Pseudomonas aeruginosa dusC – tRNA-dihydrouridine(16) synthase [Q9HZ95]

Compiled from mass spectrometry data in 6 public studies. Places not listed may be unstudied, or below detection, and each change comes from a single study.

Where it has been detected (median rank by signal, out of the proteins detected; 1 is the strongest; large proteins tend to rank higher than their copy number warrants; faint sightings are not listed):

  cultured cells (Pseudomonas aeruginosa with Pseudomonas phage WCHPA-P1)	no. 1000 of 3400 (1 study)
  cultured cells	no. 1600 of 3300 (3 studies, 270 to 1700)
  cultured cells (Pseudomonas aeruginosa with Pseudomonas phage phiKZ)	no. 1700 of 3000 (2 studies, 1600 to 1700)

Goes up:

  oxaborole-resistant mutant 10 vs wild type — Pseudomonas aeruginosa cultured in LB medium to early stationary phase — quantified only in Mutant 10 (n=4)
  oxaborole-resistant mutant 11 vs wild type — Pseudomonas aeruginosa cultured in LB medium to early stationary phase — quantified only in Mutant 11 (n=4)